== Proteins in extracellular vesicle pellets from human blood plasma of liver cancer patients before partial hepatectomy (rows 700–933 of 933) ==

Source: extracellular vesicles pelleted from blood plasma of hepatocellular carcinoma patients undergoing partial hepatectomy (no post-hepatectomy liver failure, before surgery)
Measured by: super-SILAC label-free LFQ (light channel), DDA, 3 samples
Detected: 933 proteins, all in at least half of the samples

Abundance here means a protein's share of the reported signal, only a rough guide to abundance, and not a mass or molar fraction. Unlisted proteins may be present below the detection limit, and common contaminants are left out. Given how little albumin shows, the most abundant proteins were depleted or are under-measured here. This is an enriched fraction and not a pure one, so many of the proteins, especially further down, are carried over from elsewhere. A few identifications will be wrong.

COTL1 Coactosin-like protein [30 ppm, annotated in: cytoplasm and cytoskeleton]
SRSF11 Serine/arginine-rich splicing factor 11 [30 ppm, annotated in: nucleus]
MYH14 Myosin-14 [30 ppm]
RPL32 Large ribosomal subunit protein eL32 [30 ppm, found in 2 of 3, annotated in: cytoplasm]
PSMC4 26S proteasome regulatory subunit 6B [30 ppm, found in 2 of 3, annotated in: cytoplasm and nucleus]
RSU1 Ras suppressor protein 1 [30 ppm, found in 2 of 3]
RPL26L1 Ribosomal protein uL24-like [30 ppm, found in 2 of 3]
MCM2 DNA replication licensing factor MCM2 [30 ppm, found in 2 of 3, annotated in: nucleus and chromosome]
PSMD4 26S proteasome non-ATPase regulatory subunit 4 [30 ppm]
JUP Junction plakoglobin [30 ppm, annotated in: cell junction and adherens junction]
PSMB4 Proteasome subunit beta type-4 [30 ppm, annotated in: cytoplasm and nucleus]
G3BP1 Ras GTPase-activating protein-binding protein 1 [29 ppm, found in 2 of 3, annotated in: cytoplasm and cytosol]
CTPS1 CTP synthase 1 [29 ppm, found in 2 of 3, annotated in: cytoplasm and cytosol]
RAD23B UV excision repair protein RAD23 homolog B [29 ppm, found in 2 of 3, annotated in: nucleus and cytoplasm]
HDGF Hepatoma-derived growth factor [29 ppm, found in 2 of 3, annotated in: nucleus and cytoplasm]
ATP1B1 Sodium/potassium-transporting ATPase subunit beta-1 [29 ppm, found in 2 of 3, annotated in: cell membrane and apical cell membrane]
AIFM1 Apoptosis-inducing factor 1, mitochondrial [29 ppm, found in 2 of 3, annotated in: mitochondrion and cytoplasm]
SF3B3 Splicing factor 3B subunit 3 [28 ppm, found in 2 of 3, annotated in: nucleus]
PPP2R1A Serine/threonine-protein phosphatase 2A 65 kDa regulatory subunit A alpha isoform [28 ppm, annotated in: cytoplasm and nucleus]
ARPC2 Actin-related protein 2/3 complex subunit 2 [28 ppm, annotated in: cytoplasm and cytoskeleton]
AK2 Adenylate kinase 2, mitochondrial [28 ppm, found in 2 of 3, annotated in: mitochondrion]
CALU Calumenin [28 ppm, found in 2 of 3, annotated in: endoplasmic reticulum and Golgi]
ME1 NADP-dependent malic enzyme [28 ppm, annotated in: cytoplasm]
AP2B1 AP-2 complex subunit beta [28 ppm, annotated in: cell membrane and membrane]
ATIC Bifunctional purine biosynthesis protein ATIC [27 ppm, found in 2 of 3, annotated in: cytoplasm and cytosol]
SRSF6 Serine/arginine-rich splicing factor 6 [27 ppm, annotated in: nucleus]
MAPRE3 Microtubule-associated protein RP/EB family member 3 [27 ppm, found in 2 of 3, annotated in: cytoplasm and cytoskeleton]
WARS1 Tryptophan--tRNA ligase, cytoplasmic [27 ppm, found in 2 of 3, annotated in: cytoplasm]
YBX3 Y-box-binding protein 3 [26 ppm, found in 2 of 3, annotated in: cytoplasm and nucleus]
GLOD4 Glyoxalase domain-containing protein 4 [26 ppm, annotated in: mitochondrion]
LRRC59 Leucine-rich repeat-containing protein 59 [26 ppm, found in 2 of 3, annotated in: microsome membrane and endoplasmic reticulum]
RPL13 Large ribosomal subunit protein eL13 [26 ppm, annotated in: cytoplasm]
NAMPT Nicotinamide phosphoribosyltransferase [26 ppm, found in 2 of 3, annotated in: nucleus and cytoplasm]
RAB5A Ras-related protein Rab-5A [26 ppm, found in 2 of 3, annotated in: cell membrane and early endosome membrane]
RAB5B Ras-related protein Rab-5B [26 ppm, found in 2 of 3, annotated in: cell membrane and early endosome membrane]
RBM8A RNA-binding protein 8A [26 ppm, found in 2 of 3, annotated in: nucleus and cytoplasm]
PRMT5 Protein arginine N-methyltransferase 5 [26 ppm, found in 2 of 3, annotated in: cytoplasm and nucleus]
RAB5C Ras-related protein Rab-5C [26 ppm, found in 2 of 3, annotated in: cell membrane and early endosome membrane]
GCN1 Stalled ribosome sensor GCN1 [26 ppm, found in 2 of 3, annotated in: cytoplasm]
MCM3 DNA replication licensing factor MCM3 [26 ppm, annotated in: nucleus and chromosome]
PSME1 Proteasome activator complex subunit 1 [26 ppm, found in 2 of 3]
VPS35 Vacuolar protein sorting-associated protein 35 [26 ppm, found in 2 of 3, annotated in: cytoplasm and membrane]
TWF2 Twinfilin-2 [25 ppm, found in 2 of 3, annotated in: cytoplasm and cytoskeleton]
ALYREF THO complex subunit 4 [25 ppm, found in 2 of 3, annotated in: nucleus and cytoplasm]
SRRT Serrate RNA effector molecule homolog [25 ppm, found in 2 of 3, annotated in: nucleus and nucleoplasm]
DDX3X/DDX3Y ATP-dependent RNA helicase DDX3X [25 ppm, annotated in: cell membrane and nucleus]
SEPTIN9 Septin-9 [25 ppm, annotated in: cytoplasm and cytoskeleton]
SRSF3 Serine/arginine-rich splicing factor 3 [25 ppm, found in 2 of 3, annotated in: nucleus and cytoplasm]
MRPS23 Small ribosomal subunit protein mS23 [25 ppm, annotated in: mitochondrion]
ALDH18A1 Delta-1-pyrroline-5-carboxylate synthase [25 ppm, found in 2 of 3, annotated in: mitochondrion]
SRP9 Signal recognition particle 9 kDa protein [25 ppm, found in 2 of 3, annotated in: cytoplasm]
ATM Serine-protein kinase ATM [25 ppm, found in 2 of 3, annotated in: nucleus and cytoplasmic vesicle]
CPNE3 Copine-3 [25 ppm, found in 2 of 3, annotated in: nucleus and cytoplasm]
STK26 Serine/threonine-protein kinase 26 [25 ppm, annotated in: cytoplasm and Golgi]
PSPC1 Paraspeckle component 1 [25 ppm, found in 2 of 3, annotated in: nucleus and nucleolus]
SRSF4 Serine/arginine-rich splicing factor 4 [25 ppm, annotated in: nucleus]
NUDT21 Cleavage and polyadenylation specificity factor subunit 5 [25 ppm, found in 2 of 3, annotated in: nucleus and cytoplasm]
FH Fumarate hydratase, mitochondrial [25 ppm, found in 2 of 3, annotated in: mitochondrion and cytoplasm]
DARS1 Aspartate--tRNA ligase, cytoplasmic [24 ppm, found in 2 of 3, annotated in: cytoplasm and cytosol]
EWSR1 RNA-binding protein EWS [24 ppm, found in 2 of 3, annotated in: nucleus and cytoplasm]
EIF2S1 Eukaryotic translation initiation factor 2 subunit 1 [24 ppm, found in 2 of 3, annotated in: cytoplasm and stress granule]
CAPZA1 F-actin-capping protein subunit alpha-1 [24 ppm, annotated in: cytoplasm and cytoskeleton]
LONP1 Lon protease homolog, mitochondrial [24 ppm, found in 2 of 3, annotated in: mitochondrion]
PSMD10 26S proteasome non-ATPase regulatory subunit 10 [24 ppm, annotated in: cytoplasm and nucleus]
SNRPD2 Small nuclear ribonucleoprotein Sm D2 [24 ppm, found in 2 of 3, annotated in: cytoplasm and cytosol]
ETF1 Eukaryotic peptide chain release factor subunit 1 [24 ppm, found in 2 of 3, annotated in: cytoplasm]
PPA2 Inorganic pyrophosphatase 2, mitochondrial [24 ppm, found in 2 of 3, annotated in: mitochondrion]
KTN1 Kinectin [24 ppm, annotated in: endoplasmic reticulum]
LSM2 U6 snRNA-associated Sm-like protein LSm2 [24 ppm, annotated in: nucleus]
G6PD Glucose-6-phosphate 1-dehydrogenase [23 ppm, found in 2 of 3, annotated in: cytoplasm and cytosol]
SSR1 Translocon-associated protein subunit alpha [23 ppm, found in 2 of 3, annotated in: endoplasmic reticulum]
EIF4G2 Eukaryotic translation initiation factor 4 gamma 2 [23 ppm]
NUDT5 ADP-sugar pyrophosphatase [23 ppm, found in 2 of 3, annotated in: nucleus]
COPA Coatomer subunit alpha [23 ppm, annotated in: cytoplasm and Golgi]
RAB2A Ras-related protein Rab-2A [23 ppm, found in 2 of 3, annotated in: endoplasmic reticulum and melanosome]
NDUFV1 NADH dehydrogenase [ubiquinone] flavoprotein 1, mitochondrial [23 ppm, annotated in: mitochondrion]
ACADVL Very long-chain specific acyl-CoA dehydrogenase, mitochondrial [23 ppm, annotated in: mitochondrion]
ACADM Medium-chain specific acyl-CoA dehydrogenase, mitochondrial [23 ppm, found in 2 of 3, annotated in: mitochondrion]
TRAP1 Heat shock protein 75 kDa, mitochondrial [22 ppm, found in 2 of 3, annotated in: mitochondrion]
SKP1 S-phase kinase-associated protein 1 [22 ppm, found in 2 of 3]
DTYMK Thymidylate kinase [22 ppm, found in 2 of 3]
H3C15/H3-3A/H3C1/… Histone H3.2 [22 ppm, found in 2 of 3, annotated in: nucleus and chromosome]
PSMD12 26S proteasome non-ATPase regulatory subunit 12 [22 ppm, found in 2 of 3]
PSMD11 26S proteasome non-ATPase regulatory subunit 11 [22 ppm, found in 2 of 3, annotated in: nucleus and cytoplasm]
CAPN1 Calpain-1 catalytic subunit [22 ppm, found in 2 of 3, annotated in: cytoplasm and cell membrane]
STK24 Serine/threonine-protein kinase 24 [22 ppm, annotated in: cytoplasm and nucleus]
DEK Protein DEK [22 ppm, found in 2 of 3, annotated in: nucleus]
COPS5 COP9 signalosome complex subunit 5 [22 ppm, annotated in: cytoplasm and cytosol]
HEXB Beta-hexosaminidase subunit beta [22 ppm, annotated in: lysosome and cytoplasmic vesicle]
ATP6V1A V-type proton ATPase catalytic subunit A [22 ppm, found in 2 of 3, annotated in: cytoplasm and cytosol]
TRMT10C tRNA methyltransferase 10 homolog C [22 ppm, found in 2 of 3, annotated in: mitochondrion]
SNRNP70 U1 small nuclear ribonucleoprotein 70 kDa [21 ppm, found in 2 of 3, annotated in: nucleus and nucleoplasm]
ATAD3A ATPase family AAA domain-containing protein 3A [21 ppm, found in 2 of 3, annotated in: mitochondrion]
ACOT13 Acyl-coenzyme A thioesterase 13 [21 ppm, found in 2 of 3, annotated in: cytoplasm and cytosol]
PGM1 Phosphoglucomutase-1 [21 ppm, found in 2 of 3, annotated in: cytoplasm]
MCM6 DNA replication licensing factor MCM6 [21 ppm, found in 2 of 3, annotated in: nucleus and chromosome]
DHX15 ATP-dependent RNA helicase DHX15 [21 ppm, found in 2 of 3, annotated in: nucleus and nucleolus]
DNAJA1 DnaJ homolog subfamily A member 1 [21 ppm, found in 2 of 3, annotated in: membrane and cytoplasm]
CAPG Macrophage-capping protein [21 ppm, annotated in: nucleus and cytoplasm]
LGALS3 Galectin-3 [21 ppm, found in 2 of 3, annotated in: cytoplasm and nucleus]
AP1G1 AP-1 complex subunit gamma-1 [21 ppm, annotated in: Golgi and cytoplasmic vesicle]
NDUFS4 NADH dehydrogenase [ubiquinone] iron-sulfur protein 4, mitochondrial [20 ppm, annotated in: mitochondrion]
NAA15 N-alpha-acetyltransferase 15, NatA auxiliary subunit [20 ppm, found in 2 of 3, annotated in: cytoplasm and nucleus]
BRIX1 Ribosome biogenesis protein BRX1 homolog [20 ppm, found in 2 of 3, annotated in: nucleus and nucleolus]
PRPF8 Pre-mRNA-processing-splicing factor 8 [20 ppm, annotated in: nucleus]
CKAP4 Cytoskeleton-associated protein 4 [20 ppm, found in 2 of 3, annotated in: endoplasmic reticulum and cell membrane]
DDX1 ATP-dependent RNA helicase DDX1 [20 ppm, found in 2 of 3, annotated in: nucleus and cytoplasm]
AIMP1 Aminoacyl tRNA synthase complex-interacting multifunctional protein 1 [20 ppm, found in 2 of 3, annotated in: nucleus and cytoplasm]
FCGBP IgGFc-binding protein [20 ppm, found in 2 of 3, annotated in: secreted]
SFXN1 Sideroflexin-1 [20 ppm, found in 2 of 3, annotated in: mitochondrion]
RBM39 RNA-binding protein 39 [20 ppm, found in 2 of 3, annotated in: nucleus]
IARS1 Isoleucine--tRNA ligase, cytoplasmic [20 ppm, found in 2 of 3, annotated in: cytoplasm and cytosol]
CAT Catalase [20 ppm, found in 2 of 3, annotated in: peroxisome]
ECHS1 Enoyl-CoA hydratase, mitochondrial [20 ppm, found in 2 of 3, annotated in: mitochondrion]
CMPK1 UMP-CMP kinase [20 ppm, found in 2 of 3, annotated in: nucleus and cytoplasm]
TNPO2 Transportin-2 [20 ppm, found in 2 of 3, annotated in: cytoplasm and nucleus]
SLC25A1 Tricarboxylate transport protein, mitochondrial [19 ppm, annotated in: mitochondrion]
MYBBP1A Myb-binding protein 1A [19 ppm, found in 2 of 3, annotated in: cytoplasm and nucleus]
TXNDC12 Thioredoxin domain-containing protein 12 [19 ppm, found in 2 of 3, annotated in: endoplasmic reticulum]
SERPINH1 Serpin H1 [19 ppm, found in 2 of 3, annotated in: endoplasmic reticulum]
RRS1 Ribosome biogenesis regulatory protein homolog [19 ppm, found in 2 of 3, annotated in: nucleus and nucleolus]
S100A10 Protein S100-A10 [18 ppm, found in 2 of 3]
SUCLG2 Succinate--CoA ligase [GDP-forming] subunit beta, mitochondrial [18 ppm, found in 2 of 3, annotated in: mitochondrion]
IGF2BP3 Insulin-like growth factor 2 mRNA-binding protein 3 [18 ppm, found in 2 of 3, annotated in: nucleus and cytoplasm]
VPS4A Vacuolar protein sorting-associated protein 4A [18 ppm, found in 2 of 3, annotated in: late endosome membrane and midbody]
VPS4B Vacuolar protein sorting-associated protein 4B [18 ppm, found in 2 of 3, annotated in: late endosome membrane]
ISYNA1 Inositol-3-phosphate synthase 1 [18 ppm, found in 2 of 3, annotated in: cytoplasm]
DDX50 ATP-dependent RNA helicase DDX50 [18 ppm, found in 2 of 3, annotated in: nucleus and nucleolus]
PDCD5 Programmed cell death protein 5 [18 ppm, found in 2 of 3]
LARS1 Leucine--tRNA ligase, cytoplasmic [18 ppm, found in 2 of 3, annotated in: cytoplasm]
SPCS3 Signal peptidase complex subunit 3 [18 ppm, found in 2 of 3, annotated in: endoplasmic reticulum]
MSH2 DNA mismatch repair protein Msh2 [17 ppm, found in 2 of 3, annotated in: nucleus and chromosome]
SF3A3 Splicing factor 3A subunit 3 [17 ppm, found in 2 of 3, annotated in: nucleus]
GPD2 Glycerol-3-phosphate dehydrogenase, mitochondrial [17 ppm, found in 2 of 3, annotated in: mitochondrion]
PAK2 Serine/threonine-protein kinase PAK 2 [17 ppm, found in 2 of 3, annotated in: cytoplasm and nucleus]
HCFC1 Host cell factor 1 [17 ppm, annotated in: cytoplasm and nucleus]
GNL3 Guanine nucleotide-binding protein-like 3 [17 ppm, found in 2 of 3, annotated in: nucleus and nucleolus]
BOLA2 BolA-like protein 2 [17 ppm, found in 2 of 3, annotated in: cytoplasm and nucleus]
MCM5 DNA replication licensing factor MCM5 [17 ppm, found in 2 of 3, annotated in: nucleus and chromosome]
NDUFS1 NADH-ubiquinone oxidoreductase 75 kDa subunit, mitochondrial [17 ppm, found in 2 of 3, annotated in: mitochondrion]
BLVRB Flavin reductase (NADPH) [17 ppm, found in 2 of 3, annotated in: cytoplasm]
LETM1 Mitochondrial proton/calcium exchanger protein [17 ppm, found in 2 of 3, annotated in: mitochondrion]
AKR1A1 Aldo-keto reductase family 1 member A1 [17 ppm, annotated in: cytoplasm and cytosol]
SNU13 NHP2-like protein 1 [17 ppm, found in 2 of 3, annotated in: nucleus and nucleolus]
DNAJA2 DnaJ homolog subfamily A member 2 [17 ppm, found in 2 of 3, annotated in: membrane]
RPL14 Large ribosomal subunit protein eL14 [16 ppm, found in 2 of 3, annotated in: cytoplasm]
PAM16 Mitochondrial import inner membrane translocase subunit TIM16 [16 ppm, found in 2 of 3, annotated in: mitochondrion]
UBE2N/UBE2NL Ubiquitin-conjugating enzyme E2 N [16 ppm, found in 2 of 3, annotated in: nucleus and cytoplasm]
ADSL Adenylosuccinate lyase [16 ppm, found in 2 of 3]
SKIC8 Superkiller complex protein 8 [15 ppm, annotated in: nucleus and cytoplasm]
RPS21 Small ribosomal subunit protein eS21 [15 ppm, found in 2 of 3, annotated in: cytoplasm and cytosol]
S100A13 Protein S100-A13 [15 ppm, found in 2 of 3, annotated in: cytoplasm and secreted]
VARS1 Valine--tRNA ligase [15 ppm, found in 2 of 3]
TWF1 Twinfilin-1 [15 ppm, found in 2 of 3, annotated in: cytoplasm and cytoskeleton]
RPL19 Large ribosomal subunit protein eL19 [15 ppm, found in 2 of 3, annotated in: cytoplasm]
GFUS GDP-L-fucose synthase [15 ppm, found in 2 of 3]
CYRIB CYFIP-related Rac1 interactor B [15 ppm, found in 2 of 3, annotated in: membrane and mitochondrion]
CAPZB F-actin-capping protein subunit beta [15 ppm, found in 2 of 3, annotated in: cytoplasm and cytoskeleton]
SERPINB1 Leukocyte elastase inhibitor [15 ppm, found in 2 of 3, annotated in: secreted and cytoplasm]
MESD LRP chaperone MESD [14 ppm, found in 2 of 3, annotated in: endoplasmic reticulum]
XPO1 Exportin-1 [14 ppm, found in 2 of 3, annotated in: cytoplasm and nucleus]
PRKDC DNA-dependent protein kinase catalytic subunit [14 ppm, annotated in: nucleus and nucleolus]
ZPR1 Zinc finger protein ZPR1 [14 ppm, annotated in: nucleus and nucleolus]
SEC24B Protein transport protein Sec24B [14 ppm, found in 2 of 3, annotated in: cytoplasmic vesicle and copii-coated vesicle membrane]
CISD1 CDGSH iron-sulfur domain-containing protein 1 [14 ppm, annotated in: mitochondrion]
USP14 Ubiquitin carboxyl-terminal hydrolase 14 [14 ppm, found in 2 of 3, annotated in: cytoplasm and cell membrane]
UBA2 SUMO-activating enzyme subunit 2 [14 ppm, found in 2 of 3, annotated in: cytoplasm and nucleus]
FIS1 Mitochondrial fission 1 protein [13 ppm, found in 2 of 3, annotated in: mitochondrion and peroxisome]
DNAJC8 DnaJ homolog subfamily C member 8 [13 ppm, found in 2 of 3, annotated in: nucleus]
DDX21 Nucleolar RNA helicase 2 [13 ppm, found in 2 of 3, annotated in: nucleus and nucleolus]
BPNT1 3'(2'),5'-bisphosphate nucleotidase 1 [13 ppm, found in 2 of 3]
SCFD1 Sec1 family domain-containing protein 1 [13 ppm, found in 2 of 3, annotated in: cytoplasm and endoplasmic reticulum]
PSMC6 26S proteasome regulatory subunit 10B [13 ppm, found in 2 of 3, annotated in: cytoplasm and nucleus]
TOMM40 Mitochondrial import receptor subunit TOM40 homolog [13 ppm, found in 2 of 3, annotated in: mitochondrion]
CAB39 Calcium-binding protein 39 [13 ppm, found in 2 of 3, annotated in: cytoplasm]
IPO7 Importin-7 [13 ppm, found in 2 of 3, annotated in: cytoplasm and nucleus]
ACO2 Aconitate hydratase, mitochondrial [13 ppm, found in 2 of 3, annotated in: mitochondrion]
ETFB Electron transfer flavoprotein subunit beta [12 ppm, found in 2 of 3, annotated in: mitochondrion]
SARS1 Serine--tRNA ligase, cytoplasmic [12 ppm, found in 2 of 3, annotated in: cytoplasm and nucleus]
GSS Glutathione synthetase [12 ppm, found in 2 of 3]
SUCLA2 Succinate--CoA ligase [ADP-forming] subunit beta, mitochondrial [12 ppm, found in 2 of 3, annotated in: mitochondrion]
PAIP1 Polyadenylate-binding protein-interacting protein 1 [11 ppm, found in 2 of 3, annotated in: cytoplasm]
MAGEB2 Melanoma-associated antigen B2 [11 ppm, found in 2 of 3]
CELF1 CUGBP Elav-like family member 1 [11 ppm, found in 2 of 3, annotated in: nucleus and cytoplasm]
TPR Nucleoprotein TPR [11 ppm, found in 2 of 3, annotated in: nucleus and nuclear pore complex]
TCERG1 Transcription elongation regulator 1 [11 ppm, found in 2 of 3, annotated in: nucleus]
NDUFA9 NADH dehydrogenase [ubiquinone] 1 alpha subcomplex subunit 9, mitochondrial [11 ppm, found in 2 of 3, annotated in: mitochondrion]
CAPZA2 F-actin-capping protein subunit alpha-2 [10 ppm, found in 2 of 3]
MAD2L1 Mitotic spindle assembly checkpoint protein MAD2A [10 ppm, found in 2 of 3, annotated in: nucleus and chromosome]
AFG3L2 Mitochondrial inner membrane m-AAA protease component AFG3L2 [10 ppm, found in 2 of 3, annotated in: mitochondrion]
NDUFA6 NADH dehydrogenase [ubiquinone] 1 alpha subcomplex subunit 6 [10 ppm, found in 2 of 3, annotated in: mitochondrion]
ANK2 Ankyrin-2 [10 ppm, found in 2 of 3, annotated in: cytoplasm and cytoskeleton]
DLST Dihydrolipoyllysine-residue succinyltransferase component of 2-oxoglutarate dehydrogenase complex, mitochondrial [10 ppm, found in 2 of 3, annotated in: mitochondrion and nucleus]
ERLIN1 Erlin-1 [10 ppm, found in 2 of 3, annotated in: endoplasmic reticulum]
ERLIN2 Erlin-2 [10 ppm, found in 2 of 3, annotated in: endoplasmic reticulum]
HM13 Signal peptide peptidase [10 ppm, found in 2 of 3, annotated in: endoplasmic reticulum and membrane]
LSM14B Protein LSM14 homolog B [9.9 ppm, found in 2 of 3, annotated in: cytoplasm and cytoplasmic ribonucleoprotein granule]
USO1 General vesicular transport factor p115 [9.6 ppm, found in 2 of 3, annotated in: cytoplasm and cytosol]
PTP4A2/PTP4A1 Protein tyrosine phosphatase type IVA 2 [9.3 ppm, found in 2 of 3, annotated in: cell membrane and early endosome]
CRTAP Cartilage-associated protein [8.9 ppm, found in 2 of 3, annotated in: secreted and extracellular space]
DPM1 Dolichol-phosphate mannosyltransferase subunit 1 [8.8 ppm, found in 2 of 3, annotated in: endoplasmic reticulum]
DSP Desmoplakin [8.8 ppm, annotated in: cell junction and desmosome]
ATP6V1C1 V-type proton ATPase subunit C 1 [8.4 ppm, found in 2 of 3, annotated in: cytoplasmic vesicle and secretory vesicle]
MRPS34 Small ribosomal subunit protein mS34 [8.3 ppm, found in 2 of 3, annotated in: mitochondrion]
AIMP2 Aminoacyl tRNA synthase complex-interacting multifunctional protein 2 [8.2 ppm, annotated in: cytoplasm and cytosol]
RAB18 Ras-related protein Rab-18 [8.1 ppm, found in 2 of 3, annotated in: endoplasmic reticulum and Golgi]
SEC61B Protein transport protein Sec61 subunit beta [8.1 ppm, found in 2 of 3, annotated in: endoplasmic reticulum]
PDP1 [Pyruvate dehydrogenase [acetyl-transferring]]-phosphatase 1, mitochondrial [8 ppm, found in 2 of 3, annotated in: mitochondrion]
GCLC Glutamate--cysteine ligase catalytic subunit [7.9 ppm, found in 2 of 3]
MAGED2 Melanoma-associated antigen D2 [7.8 ppm, found in 2 of 3]
OXCT1 Succinyl-CoA:3-ketoacid coenzyme A transferase 1, mitochondrial [7.8 ppm, found in 2 of 3, annotated in: mitochondrion]
SRPK1 SRSF protein kinase 1 [7.5 ppm, found in 2 of 3, annotated in: cytoplasm and nucleus]
ATP5PB ATP synthase peripheral stalk subunit b, mitochondrial [7.5 ppm, found in 2 of 3, annotated in: mitochondrion]
HPCAL1/HPCA Hippocalcin-like protein 1 [7.4 ppm, found in 2 of 3, annotated in: membrane]
CRYZ Quinone oxidoreductase [7.3 ppm, found in 2 of 3, annotated in: cytoplasm]
UBA5 Ubiquitin-like modifier-activating enzyme 5 [7.2 ppm, found in 2 of 3, annotated in: cytoplasm and nucleus]
GATD3 Glutamine amidotransferase-like class 1 domain-containing protein 3, mitochondrial [7.1 ppm, found in 2 of 3, annotated in: mitochondrion]
CAPN2 Calpain-2 catalytic subunit [6.8 ppm, found in 2 of 3, annotated in: cytoplasm and cell membrane]
FXN Frataxin, mitochondrial [6.6 ppm, found in 2 of 3, annotated in: mitochondrion and cytoplasm]
MRPS17 Small ribosomal subunit protein uS17m [6.3 ppm, found in 2 of 3, annotated in: mitochondrion]
DNM1L Dynamin-1-like protein [6.3 ppm, found in 2 of 3, annotated in: cytoplasm and cytosol]
THRAP3 Thyroid hormone receptor-associated protein 3 [5.8 ppm, annotated in: nucleus and nucleoplasm]
EIF5 Eukaryotic translation initiation factor 5 [5.4 ppm, found in 2 of 3, annotated in: cytoplasm]
UMPS Uridine 5'-monophosphate synthase [5.3 ppm, found in 2 of 3]
DKC1 H/ACA ribonucleoprotein complex subunit DKC1 [5.3 ppm, found in 2 of 3, annotated in: nucleus and nucleolus]
RPA2 Replication protein A 32 kDa subunit [5.3 ppm, found in 2 of 3, annotated in: nucleus and pml body]
RTCA RNA 3'-terminal phosphate cyclase [4.9 ppm, found in 2 of 3, annotated in: nucleus and nucleoplasm]
DDX6 Probable ATP-dependent RNA helicase DDX6 [4.1 ppm, found in 2 of 3, annotated in: cytoplasm and p-body]
LASP1 LIM and SH3 domain protein 1 [4.1 ppm, found in 2 of 3, annotated in: cytoplasm and cell cortex]
HSD17B11 Estradiol 17-beta-dehydrogenase 11 [4.1 ppm, found in 2 of 3, annotated in: endoplasmic reticulum and lipid droplet]
PSMB7 Proteasome subunit beta type-7 [3.2 ppm, found in 2 of 3, annotated in: cytoplasm and nucleus]
MRPL44 Large ribosomal subunit protein mL44 [3.1 ppm, found in 2 of 3, annotated in: mitochondrion]
LYPLA2 Acyl-protein thioesterase 2 [2.7 ppm, found in 2 of 3, annotated in: cytoplasm]
GRSF1 G-rich sequence factor 1 [2.4 ppm, found in 2 of 3, annotated in: mitochondrion and cytoplasm]